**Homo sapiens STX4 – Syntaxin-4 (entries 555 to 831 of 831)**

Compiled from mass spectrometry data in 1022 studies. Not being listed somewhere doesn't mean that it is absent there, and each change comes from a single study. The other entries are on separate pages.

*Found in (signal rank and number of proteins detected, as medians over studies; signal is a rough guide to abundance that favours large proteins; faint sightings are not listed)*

* intermediate monocytes; rank 2800 of 4100 (1 study)
* intracellular in epithelial cells (Pseudomonas aeruginosa with Homo sapiens); rank 2800 of 4200 (1 study)
* trophoblast stem cells; rank 3100 of 5200 (2 studies, 2100 to 4200)
* HFF cells infected with parasites (Toxoplasma gondii with Homo sapiens); rank 2800 of 4000 (1 study)
* stem cell-derived cardiomyocyte aggregates; rank 2700 of 4000 (1 study)
* A549-hACE2 cells; rank 3600 of 6700 (1 study)
* Huh7 cells (Homo sapiens with MERS coronavirus); rank 3600 of 6900 (1 study)
* A549-hACE2 cells (Homo sapiens with Severe acute respiratory syndrome coronavirus 2); rank 3600 of 6700 (1 study)
* NT2-D1 cells; rank 3100 of 4800 (1 study)
* MM.1S cells; rank 3400 of 5900 (5 studies, 1800 to 4300)
* OVCAR-8 cells; rank 3500 of 6300 (2 studies, 3100 to 4000)
* iPSC-derived cardiac cells; rank 3700 of 6800 (1 study)
* dermal microvascular endothelial cells; rank 3600 of 6700 (2 studies, 2600 to 4600)
* vertebra; rank 3400 of 5700 (1 study)
* EGI-1 cells; rank 3400 of 5800 (1 study)
* medulloblastoma tumor; rank 4100 of 8300 (1 study)
* COR-L24 cells; rank 4100 of 8500 (1 study)
* iPSC-derived neurons; rank 3600 of 6600 (1 study)
* HCT116 cells; rank 3800 of 7200 (11 studies, middle half 3400 to 4500)
* OE33 cells; rank 3300 of 5500 (1 study)
* AML blasts; rank 3400 of 5800 (2 studies, 2800 to 4100)
* aortic smooth muscle cells; rank 3300 of 5300 (1 study)
* retinal pigment epithelium; rank 3800 of 7100 (1 study)
* TEX cells; rank 3800 of 6800 (1 study)
* A2780 cells; rank 3700 of 6300 (2 studies, 3300 to 4000)
* Panc 10.05 cells; rank 3400 of 5500 (1 study)
* H4 cells; rank 3300 of 5100 (1 study)
* MEL202 R625G-DEG cells; rank 4100 of 7900 (1 study)
* bone marrow plasma cells; rank 3600 of 5900 (1 study)
* induced neurons; rank 4100 of 7600 (3 studies, 3800 to 4600)
* HAP1 cells; rank 3900 of 7100 (7 studies, 3000 to 5100)
* iPSC-derived dopaminergic neurons; rank 4400 of 8800 (1 study)
* Ewing sarcoma xenograft tumors (Homo sapiens with Mus musculus); rank 3500 of 5600 (1 study)
* RC-K8 cells; rank 4200 of 7800 (1 study)
* mammary xenograft tumor (Homo sapiens with Mus musculus); rank 4300 of 8100 (1 study)
* Caco-2 cells; rank 3400 of 5200 (3 studies, 3100 to 3700)
* sperm; rank 3900 of 6800 (2 studies, 3000 to 4900)
* HEL cells; rank 3500 of 5500 (1 study)
* SH-SY5Y cells; rank 4200 of 7500 (10 studies, middle half 4000 to 4500)
* tumor pericytes; rank 3600 of 5600 (1 study)
* jejunal enteroids; rank 4000 of 6700 (1 study)
* double-positive cells; rank 3700 of 5800 (1 study)
* renal proximal tubular epithelial cells; rank 4200 of 7500 (1 study)
* Caco-2 cells (Homo sapiens with Severe acute respiratory syndrome coronavirus 2); rank 3500 of 5200 (3 studies, 3000 to 3600)
* neurons; rank 3700 of 5800 (1 study)
* pancreatic neuroendocrine neoplasm; rank 4100 of 7000 (1 study)
* renal proximal tubular epithelial cells (Homo sapiens with BK polyomavirus); rank 4300 of 7500 (1 study)
* VCaP cells; rank 4200 of 7100 (1 study)
* NB1 cells; rank 4600 of 8300 (2 studies, 4500 to 4600)
* AsPC-1 cells; rank 4100 of 6700 (1 study)
* NCI-H929 cells; rank 4600 of 8500 (1 study)
* pleura; rank 3800 of 5500 (1 study)
* urothelial cells; rank 4400 of 7500 (1 study)
* NCI-H660 cells; rank 5000 of 9500 (1 study)
* urothelial cells (Homo sapiens with BK polyomavirus); rank 4500 of 7500 (1 study)
* D283 Med cells; rank 5100 of 9600 (1 study)
* QBI-293 cells; rank 4300 of 7000 (1 study)
* OCI-Ly1 cells; rank 4700 of 7900 (1 study)
* SNU-C5 cells (Homo sapiens with Escherichia coli); rank 5000 of 9100 (1 study)
* SNU-C5 cells; rank 4700 of 8000 (1 study)
* OPM-2 cells; rank 5000 of 8100 (1 study)
* BE(2)-C cells; rank 4800 of 7400 (1 study)
* trophectoderm-like cells; rank 5300 of 8600 (1 study)
* iPSC-derived neuronal cells; rank 5100 of 7600 (1 study)
* Flp-In 293 cells; rank 5200 of 7700 (1 study)
* lymphoma cell lines; rank 6000 of 9100 (1 study)
* Merkel cell carcinoma xenograft tumor (Homo sapiens with Mus musculus); rank 6600 of 11000 (1 study)

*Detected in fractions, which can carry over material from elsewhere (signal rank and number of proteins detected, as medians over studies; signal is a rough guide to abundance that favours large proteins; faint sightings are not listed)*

* A549 cells, early endosomes (Homo sapiens with Influenza A virus); rank 150 of 7400 (1 study)
* A549 cells, late endosomes (Homo sapiens with Influenza A virus); rank 230 of 7200 (1 study)
* ARPE-19 cells, early endosomes; rank 160 of 2600 (1 study)
* MOLM-14 cells, extracellular vesicles; rank 250 of 2800 (1 study)
* HIPEC cells, extracellular vesicles; rank 250 of 2200 (1 study)
* lung adenocarcinoma cell lines, membranes; rank 250 of 2200 (1 study)
* P493-6 cells, membranes; rank 290 of 2700 (1 study)
* HIPEC cells, extracellular vesicles (Homo sapiens with Human betaherpesvirus 5); rank 300 of 2300 (1 study)
* K562 cells, lysosomes; rank 390 of 3700 (1 study)
* C91/PL cells, virions (Homo sapiens with Human T-lymphotropic virus 1); rank 300 of 2100 (1 study)
* SK-N-AS cells, plasma membrane; rank 440 of 4400 (1 study)
* ARPE-19 cells, late endosomes; rank 330 of 2400 (1 study)
* glioma cells, extracellular vesicles; rank 220 of 980 (1 study)
* red blood cells, membranes; rank 240 of 1100 (1 study)
* K562 cells, lysosomal insoluble fraction; rank 420 of 3600 (1 study)
* MCF7 cells, membrane and organelle fraction; rank 310 of 1800 (1 study)
* MDA-MB-231 cells, extracellular vesicles; rank 300 of 1800 (3 studies, 270 to 440)
* PC-3 cells, extracellular vesicles; rank 220 of 830 (2 studies, 190 to 240)
* SW480 cells, extracellular vesicles; rank 300 of 1600 (2 studies, 240 to 370)
* HEK293T cells, lysosomes; rank 390 of 2600 (1 study)
* ARPE-19 cells, extracellular vesicles; rank 320 of 1700 (1 study)
* SH-SY5Y cells, plasma membrane; rank 540 of 4600 (1 study)
* iPSC-derived astrocytes, extracellular vesicles; rank 480 of 3600 (1 study)
* COLO 205 cells, extracellular vesicles; rank 370 of 2100 (1 study)
* neuroblastoma xenograft, plasma membrane; rank 540 of 4300 (1 study)
* brain white matter, myelin; rank 570 of 4600 (1 study)
* iPSC-derived astrocytes, extracellular vesicles (Homo sapiens with JC polyomavirus); rank 510 of 3600 (1 study)
* Expi293F cells, extracellular vesicles; rank 460 of 2900 (1 study)
* MRC-5 cells, membranes; rank 460 of 2800 (1 study)
* glioblastoma cells, mitochondria-associated membranes; rank 790 of 7500 (1 study)
* HEK293T cells, extracellular vesicles; rank 440 of 2300 (4 studies, 390 to 760)
* PANC-1 cells, extracellular vesicles; rank 460 of 2500 (1 study)
* NB-EBC1 cells, plasma membrane; rank 650 of 5000 (1 study)
* HEK293T cells, REEP5-positive ER membrane vesicles; rank 560 of 3700 (1 study)
* NLF cells, plasma membrane; rank 620 of 4300 (1 study)
* SHEP21N cells, membranes; rank 530 of 3200 (1 study)
* NBL-S cells, plasma membrane; rank 660 of 4800 (1 study)
* MCF10A cells, extracellular vesicles; rank 380 of 1500 (2 studies, 270 to 480)
* PLB-985 cells, extracellular vesicles; rank 370 of 1500 (1 study)
* PLB-985 cells, extracellular vesicles (Homo sapiens with Aspergillus fumigatus); rank 380 of 1500 (1 study)
* blood plasma, extracellular vesicles; rank 490 of 2300 (2 studies, 430 to 560)
* myoblasts, membranes; rank 560 of 3000 (1 study)
* LAPC-4 cells, extracellular vesicles; rank 770 of 5600 (1 study)
* cardiac progenitor cells, extracellular vesicles; rank 380 of 1300 (1 study)
* HEK293 cells, mitochondria; rank 910 of 6900 (3 studies, 730 to 1000)
* ascites, extracellular vesicles; rank 600 of 2900 (1 study)
* Ewing sarcoma xenograft tumors, plasma membrane (Homo sapiens with Mus musculus); rank 520 of 1800 (1 study)
* rhabdomyosarcoma cells, membranes; rank 820 of 4500 (1 study)
* HT-29 cells, extracellular vesicles; rank 590 of 2300 (1 study)
* LoVo cells, extracellular vesicles; rank 550 of 2000 (1 study)
* MCF-7 cells, extracellular vesicles; rank 580 of 2100 (1 study)
* Jurkat cells, extracellular vesicles; rank 810 of 4100 (2 studies, 600 to 1000)
* trophectoderm stem cells, extracellular vesicles; rank 610 of 2300 (1 study)
* vascular smooth muscle cells, extracellular vesicles; rank 870 of 3900 (1 study)
* HEK293T cells, microsomes; rank 1100 of 6400 (1 study)
* SK-BR-3 cells, membranes; rank 710 of 2500 (1 study)
* U2OS cells, mitochondrial membranes; rank 900 of 3600 (1 study)
* IMR-5 cells, plasma membrane; rank 1100 of 4500 (1 study)
* retinal pigment epithelium, mitochondria-enriched fraction; rank 1200 of 4100 (1 study)
* fibroblasts, organelles (Homo sapiens with Murine respirovirus); rank 1500 of 6700 (1 study)
* fibroblasts, organelles; rank 1500 of 6700 (1 study)
* NGP cells, plasma membrane; rank 1500 of 5500 (1 study)
* metastatic melanoma tissue, extracellular vesicles; rank 1600 of 6000 (1 study)
* foreskin fibroblasts, cytoplasm; rank 1600 of 5900 (1 study)
* IMR-90 cells, soluble fraction; rank 1700 of 7100 (1 study)
* cerebral cortex, microvessels; rank 1800 of 6100 (1 study)
* IMR-90 cells, insoluble fraction; rank 2100 of 7300 (1 study)
* engineered vascular tissue, soluble extract; rank 2300 of 8100 (1 study)

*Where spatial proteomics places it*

* plasma membrane; U2OS cells, Flp-In 293 cells, MRC-5 cells, fibroblasts, HFFF2 cells, HCC827 cells, NCI-H322 cells, U251 cells, liver, HEK293 cells, SGBS adipocytes, SGBS preadipocytes, iNeurons, CFBE41o- cells, A549 cells

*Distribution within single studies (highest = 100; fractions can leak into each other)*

* HCC1937 cells 100, BT-549 cells 68, MDA-MB-453 cells 47, MDA-MB-231 cells 44, down to SUM185PE cells 31
* foreskin fibroblasts 100, induced pluripotent stem cells 47, embryoid bodies 35
* SUP-B15 cells cell surface 100, BV-173 cells cell surface 68, TOM-1 cells cell surface 55, REH cells cell surface 52, down to EBV B lymphoblastoid cells cell surface 13
* MM1 cells 100, HL-60 cells 97, UT-7 cells 91, MOLM-13 cells 88, down to OCI-AML5 cells 34
* RPMI-7951 cells 100, SK-MEL-3 cells 66, A375 cells 55, G-361 cells 51, down to SK-MEL-1 cells 36
* TALL-104 cells 100, COG-LL-355h cells 61, MN-60 cells 61, Kasumi-10 cells 61, down to 697 cells 30
* KYSE-270 cells 100, SU.86.86 cells 85, TT cells 70, COR-L24 cells 31
* foreskin fibroblasts 100, 2102Ep cells 91
* fractions of trophectoderm stem cells: extracellular vesicles 100, nanovesicles 25, whole 16
* SNU-387 cells 100, SNU-182 cells 74, HLE cells 45, PH5CH hepatocytes 42, down to HuH-6 cells 16
* MCF7 cells 100, SK-MEL-2 cells 83, A431 cells 82, K562 cells 77, down to LPS141 cells 34
* SNU-387 cells 100, SNU-182 cells 75, PH5CH-LTm cells 57, PH5CM-LTb1 cells 53, down to Huh-6 cells 17
* CaOV3 cells 100, JHOC-5 cells 65, SK-OV-3 cells 62, KURAMOCHI cells 55, down to A2780 cells 23
* fractions of neural stem cells: nucleus 100, whole 85, cytosol 46
* MOLM-16 cells 100, NOMO-1 cells 74, K562 cells 47
* fractions of HEK293T cells: REEP5-positive ER membrane vesicles 100, microsomes 48, whole 19
* fractions of MDA-MB-231 cells: small extracellular vesicles 100, large extracellular vesicles 97, motile vesicles 45, blebbisomes 41

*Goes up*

* human 1BR3-hTERT immortalized fibroblasts | 6 Gy irradiation (48 h) vs untreated, in PBRM1 knockout cells | 1.4x (n=2)
* human A549 lung adenocarcinoma cells expressing ACE2 and H2B-mRFP, infected with SARS-CoV-2 | MDM2 knockout vs non-targeting control, both infected with SARS-CoV-2 | 1.8x (n=4)
* human pluripotent stem cell-derived cardiac organoids (DM-matured) with corrected DSP gene | INCB054329 vs vehicle in DSP-corrected organoids | 1.7x (n=4)
* colorectal cancer patient-derived organoid cells expanded in culture | interferon gamma (600 ng/ml, 48 h) vs DMSO vehicle control | 1.4x (n=3)
* cultured human cells | covalent PIN1 inhibitor CL74 vs DMSO | 1.3x (n=2)
* human neocortex-derived neuroepithelial stem cell cultures | 60 days of differentiation vs undifferentiated stem cells | 1.8x (n=3)
* human neocortex-derived neuroepithelial stem cell cultures | 90 days of differentiation vs undifferentiated stem cells | 1.8x (n=3)
* human neocortex-derived neuroepithelial stem cell cultures | 120 days of differentiation vs undifferentiated stem cells | 1.7x (n=2)
* human HEK293 cells | MRPS27 knockout vs wild type | 1.7x (n=4)
* human HEK293T cells | cPDS vs untreated | 1.5x (n=5)
* lysosomes purified from human HEK293T cells | LYSET knockout vs wild type | 2.8x (n=3)
* human HMC3 microglial cells | Torin2 (24 h) vs DMSO | 1.7x (n=3)
* human HT-1080 fibrosarcoma cells | RSL3 vs vehicle (DMSO) | 1.3x (n=3)
* human HT29 colorectal cancer cells | PHD2 and GSTP1 double knockout vs control | 1.8x (n=3)
* human hTERT RPE-1 retinal pigment epithelial cells | ionizing radiation-induced senescence vs proliferating cells | 1.5x (n=4)
* proliferative early-passage human IMR90 lung fibroblasts | Inflachromene (5 days) vs untreated | 2.1x (n=3)
* human Ff-I01 iPSCs differentiated into hepatocyte-like cells in 2D culture | day 7 of differentiation vs day 0 iPSCs | 2.3x (n=3)
* human Ff-I01 iPSCs differentiated into hepatocyte-like cells in 2D culture | day 9 of differentiation vs day 0 iPSCs | 2.2x (n=3)
* human Ff-I01 iPSCs differentiated into hepatocyte-like cells in 2D culture | day 11 of differentiation vs day 0 iPSCs | 2x (n=3)
* human Ff-I01 iPSCs differentiated into hepatocyte-like cells in 2D culture | day 13 of differentiation vs day 0 iPSCs | 2.5x (n=3); this study has 2 more such comparisons
* human K029A melanoma cells | chronic BRAF-inhibitor resistant vs parental, both DMSO-treated | 1.8x (n=3)
* human K562 cells with SNORD127 gene inactivated | PMA vs untreated, in SNORD127-inactivated cells | 1.6x (n=3)
* human K562 cells with SNORD98 gene inactivated | PMA vs untreated, in SNORD98-inactivated cells | 1.6x (n=4)
* human K562 cells with SNORD91A gene inactivated | PMA vs untreated, in SNORD91A-inactivated cells | 1.6x (n=4)
* monocyte-derived myeloid cells from healthy human blood donors vs monocytes from healthy human blood donors | M1 macrophages vs monocytes | 1.9x (n=3)
* human MD55A3 melanoma cells | IFNγ (250 U/ml, 48 h) vs untreated | 3.2x (n=2)
* human MHH-ES-1 Ewing sarcoma cells with doxycycline-inducible EWSR1-FLI1 shRNA | doxycycline-induced EWSR1-FLI1 knockdown vs untreated | 1.5x (n=3)
* conditioned medium of immortalized Duchenne muscular dystrophy human myotubes | TGFb1 (20 ng/ml, 5 h) vs untreated, both with SETDB1 knockdown | 4x (n=3)
* human PaTu-8902 pancreatic cancer cells | 500 nM brequinar (7 days) vs DMSO | 1.4x (n=3)
* human PaTu-8902 pancreatic cancer cells | 5 uM brequinar (7 days) vs DMSO | 1.4x (n=3)
* human PC3 cells | compound T (48 h) vs DMSO | 1.5x (n=3)
* human ReNcell neural stem cells differentiated into neurons | day 3 vs day 0 of neuronal induction, 2D culture | 1.6x (n=2)
* human ReNcell neural stem cells differentiated into neurons | day 8 vs day 0 of neuronal induction, 2D culture | 2x (n=2)
* human ReNcell neural stem cells differentiated into neurons | day 18 vs day 0 of neuronal induction, 2D culture | 1.9x (n=2)
* human ReNcell neural stem cells differentiated into neurons | day 3 vs day 0 of neuronal induction, 3D culture | 1.4x (n=2); this study has 2 more such comparisons
* human SH-SY5Y neuroblastoma cells | heterozygous USP7 knockout vs wild type, differentiated | 1.6x (n=3)
* human SH-SY5Y neuroblastoma cells | differentiation for 10 days vs undifferentiated, wild type | 1.6x (n=3)
* skin tape strips from adults with moderate-to-severe atopic dermatitis, abrocitinib arm | abrocitinib 4 weeks vs before treatment, lesional skin | 1.6x (n=11)
* culture supernatant of human THP-1 cells | TNF plus cycloheximide (4 h) vs before treatment | quantified only in 4 h (n=4)
* culture supernatant of human THP-1 cells | TNF plus cycloheximide (24 h) vs before treatment | quantified only in 24 h (n=4)
* PMA-differentiated human THP-1 macrophages | MVA infection (12 h) vs mock-infected (12 h) | 1.4x (n=2)
* PMA-differentiated human THP-1 macrophages vs human THP-1 cells | PMA-differentiated M0 macrophages vs undifferentiated THP-1 monocytes | 1.8x (n=3)
* human U1 promonocytic cells latently infected with HIV-1 | DON plus prostratin vs untreated | 1.4x (n=3)
* human U937 promonocytic cells | DON vs untreated | 1.3x (n=3)
* human U937 promonocytic cells | DON plus prostratin vs untreated | 1.4x (n=3)

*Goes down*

* primary B cells isolated from human peripheral blood and cultured | EBV infection (4 days) vs uninfected | 1.6x (n=3)
* primary B cells isolated from human peripheral blood and cultured | EBV infection (7 days) vs uninfected | 1.6x (n=3)
* surgically resected breast tissue from patients with triple-negative breast cancer | triple-negative breast tumor vs matched adjacent non-tumor tissue | 1.5x (n=9)
* human BxPC-3 pancreatic ductal adenocarcinoma cells | RS-35d (20 µM, 24 h) vs DMSO vehicle | 2.1x (n=3)
* adipocytes differentiated in culture from stromal vascular fraction cells of human subcutaneous adipose tissue | rosiglitazone vs solvent control | 1.7x (n=7)
* embryoid bodies differentiated from human hi12 iPSCs vs human hi12 induced pluripotent stem cells | embryoid bodies vs iPSCs | 1.3x (n=3)
* mitochondria isolated from human HEK293 cells | GTPBP8 knockout vs wild type | 2.9x (n=3)
* 3D spheroids of primary human hepatocytes | serum-free substitute vs fetal bovine serum at seeding, 3 weeks culture | 1.7x (n=4)
* H9 human embryonic stem cells differentiating into induced neurons by NGN2 induction | day 2 vs day 0 of neuronal differentiation | 1.5x (n=2)
* H9 human embryonic stem cells differentiating into induced neurons by NGN2 induction | day 4 vs day 0 of neuronal differentiation | 1.7x (n=2)
* H9 human embryonic stem cells differentiating into induced neurons by NGN2 induction | day 6 vs day 0 of neuronal differentiation | 1.8x (n=2)
* H9 human embryonic stem cells differentiating into induced neurons by NGN2 induction | day 8 vs day 0 of neuronal differentiation | 1.9x (n=2); this study has 2 more such comparisons
* human iPSC-derived cells carrying doxycycline-inducible NGN2, cultured feeder-free | day 14 of neuronal induction vs undifferentiated iPSCs | 1.5x (n=3)
* human induced pluripotent stem cells 201B7 vs human dermal fibroblasts HDF1388 in culture | iPSC 201B7 vs parental dermal fibroblasts | 4x (n=3)
* human KOLF2.1J iPSCs differentiated into neurons in culture | day 3 of neuronal differentiation vs undifferentiated iPSCs | 1.8x (n=5)
* human NGN3-inducible iPSC-derived neurons (NGN3m line) differentiated in culture | day 1 vs day 0 of doxycycline-induced NGN3 differentiation | 1.9x (n=3)
* human NGN3-inducible iPSC-derived neurons (NGN3m line) differentiated in culture | day 3 vs day 0 of doxycycline-induced NGN3 differentiation | 1.7x (n=3)
* human NGN3-inducible iPSC-derived neurons (NGN3m line) differentiated in culture | day 5 vs day 0 of doxycycline-induced NGN3 differentiation | 1.7x (n=3)
* formalin-fixed paraffin-embedded liver tissue from patients with hepatocellular carcinoma | lymphocyte-rich hepatocellular carcinoma vs adjacent normal tissue | 1.6x (n=13)
* human MCF7 breast cancer cells | miR-200c knockout vs wild type, both treated with 5 µM doxorubicin for 6 h | 1.8x (n=3)
* primary human myotubes differentiated in culture from skeletal muscle myoblasts in serum-free medium | IGF1 supplementation vs none, day 9 of differentiation | 1.5x (n=4)
* primary human myotubes differentiated in culture from skeletal muscle myoblasts in serum-free medium | IGF1 supplementation vs none, day 10 of differentiation | 1.6x (n=4)
* human OE33 oesophageal adenocarcinoma cells | radioresistant OE33R vs parental radiosensitive OE33P | 1.5x (n=4)
* in vitro differentiated human SGBS adipocytes | 10 µM TCBPS vs DMSO (8 days) | 1.6x (n=4)
* human SH-SY5Y neuroblastoma cells | differentiated vs undifferentiated, wild type | 2x (n=3)
* full-thickness skin biopsies from leg wounds of healthy older adults | 2 days after wounding vs 1 day after wounding | 1.6x (n=14)
* full-thickness skin biopsies from leg wounds of healthy older adults | 7 days after wounding vs 1 day after wounding | 1.4x (n=14)
* sonicate fluid from arthroplasty components removed at revision surgery from people | periprosthetic joint infection vs non-infectious arthroplasty failure | 1.8x (n=24)
* human U251 glioblastoma cells | 10 µM ALGERNON (72 h) vs untreated | 1.6x (n=3)

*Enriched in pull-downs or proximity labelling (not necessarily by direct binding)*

* anti-HA pull-downs from human A549 cells expressing HA-tagged viral proteins | HA-SARS-CoV-2 ORF3 pull-down vs control pull-down | 7.9x (n=4)
* streptavidin pull-downs of biotinylated proteins from CD9-knockout human A549 lung epithelial cells | CD9-TurboID vs cytosolic TurboID, 30 min biotin | quantified only in CD9 uninfected 30 min (n=3)
* streptavidin pull-downs of biotinylated proteins from CD9-knockout human A549 lung epithelial cells | CD9-TurboID vs cytosolic TurboID, 60 min biotin | quantified only in CD9 uninfected 60 min (n=3)
* GFP-nanobody pull-downs from human endothelial cells expressing mEGFP-tagged proteins | mEGFP-STXBP5 VAMP-like domain pull-down vs mEGFP alone | quantified only in VLD pull-down (n=3)
* anti-V5 nanobody pull-downs from Toxoplasma gondii ME49-infected human foreskin fibroblasts | V5-MOSPD2 pull-down vs untagged control pull-down | quantified only in V5-MOSPD2 bait (n=2)
* anti-FLAG pull-downs from human HEK293 cells | FLAG-ACAD11 pull-down vs empty vector control pull-down | 2.8x (n=5)
* streptavidin pull-downs of biotinylated proteins from human HEK293 cells | APEX2-CFTR WT pull-down vs non-transfected cells | quantified only in APEX2-CFTR WT (n=3)
* streptavidin pull-downs of biotinylated proteins from human HEK293 cells | TurboID-CFTR WT pull-down vs non-transfected cells | quantified only in TurboID-CFTR WT (n=4)
* anti-FLAG pull-downs from human HEK293T cells co-expressing PLD3 and FICD | PLD3-FLAG pull-down vs untagged PLD3 control | quantified only in PLD3-FLAG bait (n=3)
* GFP-Trap pull-downs from lentivirally transduced human HUVECs | mEGFP-SEC22B pull-down vs mEGFP alone pull-down | 11x (n=3)
* anti-GFP pull-downs from human MCF-7 cells overexpressing GFP-tagged proteins vs anti-GFP pull-downs from human MCF-7 cells overexpressing GFP | GFP-TSPN6 pull-down vs GFP alone | 360x (n=4)
* anti-FLAG pull-downs from human MDA-MB-231 cells | Flag-UBL3 pull-down vs Flag-UBL3 C113/114A mutant pull-down | quantified only in Flag-UBL3 (n=3)
* anti-galectin-9 immunoprecipitates from human monocyte-derived dendritic cells vs anti-IgG isotype control immunoprecipitates from human monocyte-derived dendritic cells | galectin-9 IP vs isotype IgG IP | 16x (n=3)

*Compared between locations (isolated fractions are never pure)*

* extracellular vesicles isolated by density gradient from postmortem brain tissue of individuals with Alzheimer's disease | density fraction 4 (endo-lysosomal-enriched EVs) vs fraction 1 (plasma membrane-enriched EVs) | 1.7x higher (n=8)
* Homo sapiens cardiac progenitor cells extracellular vesicles | P1 subpopulation vs unfractionated bulk sEVs | 3.6x higher (n=4)
* Homo sapiens CD4+ T cells | membrane/organelle fraction vs cytosol, resting cells | 2.7x higher (n=3)
* cortical brain tissue of healthy adult humans | isolated cerebral vessels vs bulk cortical tissue | 2.2x higher (n=4)
* Homo sapiens | cultured fibroblasts vs cultured keratinocytes | 2.1x higher (n=5)
* conditioned medium of human DiFi colorectal cancer cells grown in a 3D hollow-fiber bioreactor | non-vesicular fraction vs small EVs | quantified only in Small EVs (n=4)
* Homo sapiens | embryonic stem cells vs foreskin fibroblasts | quantified only in Fibroblasts (n=3)
* Homo sapiens | fibroblasts vs iPSCs | 2.2x higher (n=3)
* Homo sapiens | foreskin fibroblasts vs H9 embryonic stem cells | 1.7x higher (n=3)
* Homo sapiens | foreskin fibroblasts vs HS980 embryonic stem cells | 1.3x higher (n=3)
* Homo sapiens HBMEC/ciB cells | plasma membrane vs crude membrane in HBMEC/ciB cells | 1.8x higher (n=3)
* Homo sapiens hCMEC/D3 cells | plasma membrane vs crude membrane in hCMEC/D3 cells | 1.7x higher (n=3)
* Homo sapiens | HCT116 vs HCT15 cells, both with BSA vehicle | 2.4x lower (n=6)
* human HEK293T cells expressing cleavable epitope-tagged REEP5 | microsomes vs cell lysate | 2.1x higher (n=3)
* human HEK293T cells expressing cleavable epitope-tagged SEC61b | microsomes vs cell lysate | 1.4x higher (n=3)
* extracellular vesicles from conditioned medium of human Jurkat cells | 30,000 g pellet vs 10,000 g pellet | 1.7x higher (n=3)
* extracellular vesicles from conditioned medium of human Jurkat cells | 100,000 g pellet vs 10,000 g pellet | 2.4x higher (n=3)
* Homo sapiens | KURAMOCHI vs CAOV3 cells | 1.9x lower (n=6)
* extracellular vesicles from human MDA-MB-231 breast cancer cells | MoVes vs small EVs | 2.1x lower (n=3)
* human neural stem cells | nucleus vs cytosol | 2x higher (n=4)
* Homo sapiens | islets vs exocrine tissue, non-pregnant | 1.6x lower (n=6)
* Homo sapiens | RKO cells vs iPSCs | 1.6x higher (n=3)
* Homo sapiens | SCC-25 cells vs HSC-6 cells | 2.8x higher (n=3)
* Homo sapiens trophectoderm stem cells | extracellular vesicles vs whole cell lysate | 6.5x higher (n=6)
* laser-microdissected formalin-fixed post-mortem human brain tissue | white matter vs cortex in control brain | 1.9x higher (n=3)

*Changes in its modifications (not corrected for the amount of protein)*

* K260 ubiquitination (GlyGly-Lys) (Q12846): human A549-ACE2 cells | SARS-CoV-2 infection (24 h) vs mock | 2.9x higher (n=4)
* S117 phosphorylation (Q12846): human 59M ovarian cancer cells | CT45 siRNA vs control siRNA, untreated | 1.5x lower (n=4)
* S117 phosphorylation (Q12846): human 59M ovarian cancer cells | CT45 siRNA vs control siRNA, carboplatin | 1.5x lower (n=4)
* S117 phosphorylation (Q12846): human Jurkat T cells | activation for 18 h vs unstimulated | 1.7x higher (n=3)
* S117 phosphorylation (Q12846): human PANC-1 pancreatic carcinoma cells | vvDD-IL2 vaccinia virus infection vs mock | 1.3x higher (n=4)
* S117 phosphorylation (Q12846): human retinal pigment epithelial cells | USP7 inhibitor (4 h) vs untreated | 1.4x lower (n=2)
* S14 phosphorylation (Q12846): human RPE1 epithelial cells | DYRK1B-SFB overexpression (doxycycline, 36 h) vs DYRK1B control line | 1.3x lower (n=2)
* S15 phosphorylation (Q12846): human RPE1 epithelial cells | DYRK1B-SFB overexpression (doxycycline, 36 h) vs DYRK1B control line | 1.4x lower (n=2)
* S208 phosphorylation (Q12846): human SW-480 colorectal adenocarcinoma cells | LB-100 (4 µM, 12 h) vs untreated | 1.6x higher (n=4)
* S36 phosphorylation (Q12846): human retinal pigment epithelial cells | okadaic acid vs untreated | 1.5x lower (n=3)
* Y251 phosphorylation (Q12846): human BT-474 cells | 10% serum (10 min) vs untreated | 2.3x lower (n=4)
* Y251 phosphorylation (Q12846): human cardiac myocytes (HCM) in culture | 10% serum (10 min) vs untreated | 1.7x higher (n=4)